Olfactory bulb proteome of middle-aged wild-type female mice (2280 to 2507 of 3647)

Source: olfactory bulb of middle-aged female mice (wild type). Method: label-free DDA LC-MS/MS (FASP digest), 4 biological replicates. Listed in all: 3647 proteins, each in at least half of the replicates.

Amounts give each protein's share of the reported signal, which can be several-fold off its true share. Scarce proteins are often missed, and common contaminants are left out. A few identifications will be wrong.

2280. Bltp1 – Bridge-like lipid transfer protein family member 1: 28 ppm
2281. Rasgrf2 – Ras-specific guanine nucleotide-releasing factor 2: 28 ppm
2282. Mfap1 – Microfibrillar-associated protein 1: 28 ppm
2283. Sarm1 – NAD(+) hydrolase SARM1: 28 ppm
2284. Naca – Nascent polypeptide-associated complex subunit alpha: 28 ppm
2285. Ist1 – IST1 homolog: 28 ppm
2286. Chd4 – Chromodomain-helicase-DNA-binding protein 4: 28 ppm
2287. Ngef – Ephexin-1: 28 ppm
2288. Eml1 – Echinoderm microtubule-associated protein-like 1: 28 ppm
2289. Vps13c – Intermembrane lipid transfer protein VPS13C: 28 ppm
2290. Dennd4b – DENN domain-containing protein 4B: 28 ppm
2291. Tpt1 – Translationally-controlled tumor protein: 28 ppm
2292. Vps33b – Vacuolar protein sorting-associated protein 33B: 28 ppm
2293. Macrod1 – ADP-ribose glycohydrolase MACROD1: 28 ppm
2294. Naa50 – N-alpha-acetyltransferase 50: 28 ppm
2295. Pdcd6 – Programmed cell death protein 6: 28 ppm
2296. Sephs2 – Selenide, water dikinase 2: 28 ppm
2297. Gas2l1 – GAS2-like protein 1: 28 ppm, found in 3 of 4
2298. Dek – Protein DEK: 28 ppm
2299. Rab2a – Ras-related protein Rab-2A: 27 ppm
2300. Vps13a – Intermembrane lipid transfer protein VPS13A: 27 ppm
2301. Usp39 – Ubiquitin carboxyl-terminal hydrolase 39: 27 ppm
2302. Osbpl6 – Oxysterol-binding protein-related protein 6: 27 ppm
2303. Tpm2 – Tropomyosin beta chain: 27 ppm
2304. Tsnax – Translin-associated protein X: 27 ppm
2305. Arl8b – ADP-ribosylation factor-like protein 8B: 27 ppm
2306. Usp10 – Ubiquitin carboxyl-terminal hydrolase 10: 27 ppm
2307. Vps18 – Vacuolar protein sorting-associated protein 18 homolog: 27 ppm
2308. Kifbp – KIF-binding protein: 27 ppm
2309. Ufd1 – Ubiquitin recognition factor in ER-associated degradation protein 1: 27 ppm
2310. Adnp – Activity-dependent neuroprotector homeobox protein: 27 ppm
2311. Hnmt – Histamine N-methyltransferase: 27 ppm
2312. Mast1 – Microtubule-associated serine/threonine-protein kinase 1: 27 ppm
2313. Trappc14 – Trafficking protein particle complex subunit 14: 27 ppm, found in 2 of 4
2314. Ctnnd1 – Catenin delta-1: 27 ppm, found in 3 of 4
2315. Nop56 – Nucleolar protein 56: 27 ppm
2316. Srp14 – Signal recognition particle 14 kDa protein: 27 ppm
2317. Bad – Bcl2-associated agonist of cell death: 27 ppm
2318. Anks1a – Ankyrin repeat and SAM domain-containing protein 1A: 27 ppm
2319. Ptpn1 – Tyrosine-protein phosphatase non-receptor type 1: 27 ppm, found in 3 of 4
2320. Ipo7 – Importin-7: 27 ppm
2321. Daam1 – Disheveled-associated activator of morphogenesis 1: 27 ppm
2322. Tra2a – Transformer-2 protein homolog alpha: 27 ppm
2323. Gng10 – Guanine nucleotide-binding protein G(I)/G(S)/G(O) subunit gamma-10: 27 ppm
2324. Ttbk1 – Tau-tubulin kinase 1: 27 ppm
2325. Eif6 – Eukaryotic translation initiation factor 6: 27 ppm
2326. Cab39 – Calcium-binding protein 39: 27 ppm, found in 3 of 4
2327. Map1lc3a – Microtubule-associated protein 1 light chain 3 alpha: 27 ppm
2328. Gsta4 – Glutathione S-transferase A4: 27 ppm
2329. Ccny – Cyclin-Y: 27 ppm
2330. Zc3hc1 – Zinc finger C3HC-type protein 1: 27 ppm
2331. F8a1 – 40-kDa huntingtin-associated protein: 27 ppm
2332. Ift140 – Intraflagellar transport protein 140 homolog: 27 ppm, found in 3 of 4
2333. Hectd1 – E3 ubiquitin-protein ligase HECTD1: 27 ppm
2334. Plekha2 – Pleckstrin homology domain-containing family A member 2: 27 ppm
2335. Lancl1 – Glutathione S-transferase LANCL1: 27 ppm
2336. Sphk2 – Sphingosine kinase 2: 27 ppm
2337. Acads – Short-chain specific acyl-CoA dehydrogenase, mitochondrial: 27 ppm, found in 3 of 4
2338. Igkc – Immunoglobulin kappa constant: 27 ppm
2339. Plrg1 – Pleiotropic regulator 1: 27 ppm
2340. Lingo1 – Leucine-rich repeat and immunoglobulin-like domain-containing nogo receptor-interacting protein 1: 26 ppm
2341. Ppp2r5b – Serine/threonine-protein phosphatase 2A 56 kDa regulatory subunit beta isoform: 26 ppm
2342. Nyap2 – Neuronal tyrosine-phosphorylated phosphoinositide-3-kinase adapter 2: 26 ppm
2343. Mlec – Malectin: 26 ppm
2344. Vps16 – Vacuolar protein sorting-associated protein 16 homolog: 26 ppm
2345. Lgals1 – Galectin-1: 26 ppm
2346. Ech1 – Delta(3,5)-Delta(2,4)-dienoyl-CoA isomerase, mitochondrial: 26 ppm
2347. Rbm10 – RNA-binding protein 10: 26 ppm
2348. Commd9 – COMM domain-containing protein 9: 26 ppm
2349. Shisa6 – Protein shisa-6: 26 ppm
2350. Calcoco1 – Calcium-binding and coiled-coil domain-containing protein 1: 26 ppm
2351. Mrtfb – Myocardin-related transcription factor B: 26 ppm
2352. Riox1 – Ribosomal oxygenase 1: 26 ppm
2353. Pepd – Xaa-Pro dipeptidase: 26 ppm
2354. Nucb1 – Nucleobindin-1: 26 ppm
2355. Mtx3 – Metaxin: 26 ppm
2356. GOLGA7B – Golgin subfamily A member 7B: 26 ppm
2357. Cul4b – Cullin-4B: 26 ppm
2358. Cxadr – Coxsackievirus and adenovirus receptor homolog: 26 ppm
2359. Dnaja3 – DnaJ homolog subfamily A member 3, mitochondrial: 26 ppm
2360. Ptgr2 – Prostaglandin reductase 2: 26 ppm
2361. Carmil1 – F-actin-uncapping protein LRRC16A: 26 ppm
2362. Csnk2a2 – Casein kinase II subunit alpha': 26 ppm
2363. Arid1b – AT-rich interactive domain-containing protein 1B: 26 ppm
2364. Emc2 – ER membrane protein complex subunit 2: 26 ppm
2365. Ptk2 – Focal adhesion kinase 1: 26 ppm
2366. Polr2b – DNA-directed RNA polymerase II subunit RPB2: 26 ppm
2367. Crip1 – Cysteine-rich protein 1: 26 ppm
2368. Vps53 – Vacuolar protein sorting-associated protein 53 homolog: 26 ppm
2369. Usp15 – Ubiquitin carboxyl-terminal hydrolase 15: 26 ppm
2370. Emc8 – ER membrane protein complex subunit 8: 26 ppm
2371. Isyna1 – Inositol-3-phosphate synthase 1: 26 ppm
2372. Cmtm4 – CKLF-like MARVEL transmembrane domain-containing protein 4: 26 ppm
2373. Limch1 – LIM and calponin homology domains-containing protein 1: 26 ppm
2374. Mri1 – Methylthioribose-1-phosphate isomerase: 26 ppm
2375. Hycc2 – Hyccin 2: 26 ppm
2376. Hecw2 – E3 ubiquitin-protein ligase HECW2: 26 ppm
2377. Strip1 – Striatin-interacting protein 1: 26 ppm
2378. Nolc1 – Nucleolar and coiled-body phosphoprotein 1: 26 ppm
2379. Ppt1 – Palmitoyl-protein thioesterase 1: 26 ppm
2380. Mgll – Monoglyceride lipase: 26 ppm, found in 3 of 4
2381. Rin1 – Ras and Rab interactor 1: 26 ppm
2382. Camlg – Guided entry of tail-anchored proteins factor CAMLG: 26 ppm, found in 3 of 4
2383. Slc12a9 – Solute carrier family 12 member 9: 26 ppm
2384. Apoo – MICOS complex subunit Mic26: 26 ppm
2385. G3bp1 – Ras GTPase-activating protein-binding protein 1: 26 ppm, found in 3 of 4
2386. Atp1a4 – Sodium/potassium-transporting ATPase subunit alpha-4: 26 ppm
2387. Padi2 – Protein-arginine deiminase type-2: 25 ppm
2388. Ndufa11 – NADH dehydrogenase [ubiquinone] 1 alpha subcomplex subunit 11: 25 ppm
2389. Uba52/Ubb/Ubc – Ubiquitin-ribosomal protein eL40 fusion protein: 25 ppm, found in 3 of 4
2390. Psmf1 – Proteasome inhibitor PI31 subunit: 25 ppm
2391. Twf2 – Twinfilin-2: 25 ppm
2392. Mrpl15 – Large ribosomal subunit protein uL15m: 25 ppm
2393. Pacs2 – Phosphofurin acidic cluster sorting protein 2: 25 ppm
2394. Dync2i2 – Cytoplasmic dynein 2 intermediate chain 2: 25 ppm
2395. Srp68 – Signal recognition particle subunit SRP68: 25 ppm
2396. Ap1s1 – AP-1 complex subunit sigma-1A: 25 ppm
2397. Serpina1a/Serpina1c – Alpha-1-antitrypsin 1-1: 25 ppm
2398. Slc9a6 – Sodium/hydrogen exchanger 6: 25 ppm
2399. Abcb8 – Mitochondrial potassium channel ATP-binding subunit: 25 ppm
2400. Eif2s1 – Eukaryotic translation initiation factor 2 subunit 1: 25 ppm
2401. Fam98b – Protein FAM98B: 25 ppm
2402. Gabarapl2 – Gamma-aminobutyric acid receptor-associated protein-like 2: 25 ppm
2403. Nln – Neurolysin, mitochondrial: 25 ppm
2404. Rbm15 – RNA-binding protein 15: 25 ppm, found in 3 of 4
2405. Lars1 – Leucine--tRNA ligase, cytoplasmic: 25 ppm
2406. Rabac1 – Prenylated Rab acceptor protein 1: 25 ppm, found in 3 of 4
2407. Epb41 – Protein 4.1: 25 ppm
2408. Sdr39u1 – Epimerase family protein SDR39U1: 25 ppm
2409. Rps26 – Small ribosomal subunit protein eS26: 25 ppm
2410. Chordc1 – Cysteine and histidine-rich domain-containing protein 1: 25 ppm
2411. Rasal1 – RasGAP-activating-like protein 1: 25 ppm
2412. Ranbp9 – Ran-binding protein 9: 25 ppm
2413. Tmx3 – Protein disulfide-isomerase TMX3: 25 ppm
2414. Adss1 – Adenylosuccinate synthetase isozyme 1: 25 ppm
2415. Nwd1 – NACHT domain- and WD repeat-containing protein 1: 25 ppm
2416. Dnm2 – Dynamin-2: 25 ppm
2417. Arhgdib – Rho GDP-dissociation inhibitor 2: 25 ppm
2418. Slc25a27 – Mitochondrial uncoupling protein 4: 25 ppm
2419. Prodh – Proline dehydrogenase 1, mitochondrial: 25 ppm, found in 3 of 4
2420. Clcn4 – H(+)/Cl(-) exchange transporter 4: 25 ppm
2421. Sap18 – Histone deacetylase complex subunit SAP18: 25 ppm
2422. Armc6 – Armadillo repeat-containing protein 6: 25 ppm
2423. Dnajc12 – DnaJ homolog subfamily C member 12: 25 ppm, found in 2 of 4
2424. Acsl1 – Long-chain-fatty-acid--CoA ligase 1: 25 ppm
2425. Cdk14 – Cyclin-dependent kinase 14: 25 ppm, found in 3 of 4
2426. Ak5 – Adenylate kinase isoenzyme 5: 25 ppm
2427. Zfand2b – AN1-type zinc finger protein 2B: 25 ppm
2428. Camk4 – Calcium/calmodulin-dependent protein kinase type IV: 25 ppm
2429. Acsl3 – Fatty acid CoA ligase Acsl3: 25 ppm
2430. Cacna1b – Voltage-dependent N-type calcium channel subunit alpha-1B: 25 ppm
2431. Ttyh3 – Protein tweety homolog 3: 25 ppm
2432. Actr3b – Actin-related protein 3B: 24 ppm
2433. Wdr77 – Methylosome protein WDR77: 24 ppm
2434. Prpsap1 – Phosphoribosyl pyrophosphate synthase-associated protein 1: 24 ppm
2435. Nomo1 – BOS complex subunit NOMO1: 24 ppm
2436. Exoc6b – Exocyst complex component 6B: 24 ppm
2437. Dnajc19 – Mitochondrial import inner membrane translocase subunit TIM14: 24 ppm, found in 3 of 4
2438. Mthfd1l – Monofunctional C1-tetrahydrofolate synthase, mitochondrial: 24 ppm
2439. Kiaa1549 – UPF0606 protein KIAA1549: 24 ppm
2440. Stim2 – Stromal interaction molecule 2: 24 ppm, found in 3 of 4
2441. Lnpep – Leucyl-cystinyl aminopeptidase: 24 ppm
2442. Nt5c3b – 7-methylguanosine phosphate-specific 5'-nucleotidase: 24 ppm
2443. Rgs6 – Regulator of G-protein signaling 6: 24 ppm
2444. Cbs – Cystathionine beta-synthase: 24 ppm
2445. Pitpnb – Phosphatidylinositol transfer protein beta isoform: 24 ppm, found in 3 of 4
2446. Copb2 – Coatomer subunit beta': 24 ppm
2447. Faf2 – FAS-associated factor 2: 24 ppm
2448. Gid8 – Glucose-induced degradation protein 8 homolog: 24 ppm
2449. Atg9a – Autophagy-related protein 9A: 24 ppm, found in 3 of 4
2450. Fubp3 – Far upstream element (FUSE) binding protein 3: 24 ppm
2451. Rprd1a – Regulation of nuclear pre-mRNA domain-containing protein 1A: 24 ppm
2452. Nfu1 – NFU1 iron-sulfur cluster scaffold homolog, mitochondrial: 24 ppm
2453. Rps6ka5 – Ribosomal protein S6 kinase alpha-5: 24 ppm
2454. Atxn2l – Ataxin-2-like protein: 24 ppm
2455. Vps28 – Vacuolar protein sorting-associated protein 28 homolog: 24 ppm
2456. Ciao2b – Cytosolic iron-sulfur assembly component 2B: 24 ppm
2457. Ddx46 – Probable ATP-dependent RNA helicase DDX46: 24 ppm
2458. Crat – Carnitine O-acetyltransferase: 24 ppm
2459. Fam171a2 – Protein FAM171A2: 24 ppm
2460. Atl1 – Atlastin-1: 24 ppm
2461. Plcg1 – 1-phosphatidylinositol 4,5-bisphosphate phosphodiesterase gamma-1: 24 ppm
2462. Tmem9b – Transmembrane protein 9B: 24 ppm
2463. Acss1 – Acetyl-coenzyme A synthetase 2-like, mitochondrial: 24 ppm
2464. Adcy5 – Adenylate cyclase type 5: 24 ppm
2465. Slain2 – SLAIN motif-containing protein 2: 23 ppm
2466. Arhgap1 – Rho GTPase-activating protein 1: 23 ppm
2467. Ncor2 – Nuclear receptor corepressor 2: 23 ppm
2468. Tsc22d3 – TSC22 domain family protein 3: 23 ppm
2469. Pnp – Purine nucleoside phosphorylase: 23 ppm
2470. Nrp1 – Neuropilin-1: 23 ppm
2471. Ppil1 – Peptidyl-prolyl cis-trans isomerase-like 1: 23 ppm
2472. Fkbp3 – Peptidyl-prolyl cis-trans isomerase FKBP3: 23 ppm
2473. Kazn – Kazrin: 23 ppm
2474. Dnajc8 – DnaJ homolog subfamily C member 8: 23 ppm
2475. Cdkn1b – Cyclin-dependent kinase inhibitor 1B: 23 ppm
2476. Slc27a1 – Long-chain fatty acid transport protein 1: 23 ppm
2477. Mpp1 – 55 kDa erythrocyte membrane protein: 23 ppm
2478. Dlgap2 – Disks large-associated protein 2: 23 ppm
2479. Cry2 – Cryptochrome-2: 23 ppm, found in 3 of 4
2480. Lin7b – Protein lin-7 homolog B: 23 ppm
2481. Gna13 – Guanine nucleotide-binding protein subunit alpha-13: 23 ppm
2482. Suclg2 – Succinate--CoA ligase [GDP-forming] subunit beta, mitochondrial: 23 ppm
2483. Gss – Glutathione synthetase: 23 ppm
2484. Rpp25 – Ribonuclease P protein subunit p25: 23 ppm
2485. Plekha5 – Pleckstrin homology domain containing, family A member 5: 23 ppm
2486. Agfg1 – Arf-GAP domain and FG repeat-containing protein 1: 23 ppm
2487. Rad21 – Double-strand-break repair protein rad21 homolog: 23 ppm
2488. Znrf2 – E3 ubiquitin-protein ligase ZNRF2: 23 ppm
2489. Son – Protein SON: 23 ppm
2490. Emc7 – Endoplasmic reticulum membrane protein complex subunit 7: 23 ppm, found in 3 of 4
2491. Acap2 – Arf-GAP with coiled-coil, ANK repeat and PH domain-containing protein 2: 23 ppm
2492. Prcc – Papillary Renal Cell carcinoma (Translocation-associated): 23 ppm
2493. Sardh – Sarcosine dehydrogenase, mitochondrial: 23 ppm
2494. Galk1 – Galactokinase: 23 ppm
2495. Pnpt1 – Polyribonucleotide nucleotidyltransferase 1, mitochondrial: 23 ppm
2496. Chmp7 – Charged multivesicular body protein 7: 23 ppm
2497. Vat1l – Synaptic vesicle membrane protein VAT-1 homolog-like: 23 ppm
2498. Atg2b – Autophagy-related protein 2 homolog B: 23 ppm
2499. Cpt2 – Carnitine O-palmitoyltransferase 2, mitochondrial: 23 ppm
2500. Apool – MICOS complex subunit Mic27: 23 ppm, found in 3 of 4
2501. Gpt – Alanine aminotransferase 1: 23 ppm
2502. Pcyt2 – Ethanolamine-phosphate cytidylyltransferase: 23 ppm
2503. Dnajb12 – DnaJ homolog subfamily B member 12: 23 ppm, found in 2 of 4
2504. Uqcc3 – Ubiquinol-cytochrome-c reductase complex assembly factor 3: 23 ppm, found in 3 of 4
2505. Dgkq – Diacylglycerol kinase theta: 23 ppm, found in 3 of 4
2506. Smarca4 – SWI/SNF-related matrix-associated actin-dependent regulator of chromatin subfamily A member 4: 23 ppm
2507. Vps11 – Vacuolar protein sorting-associated protein 11 homolog: 23 ppm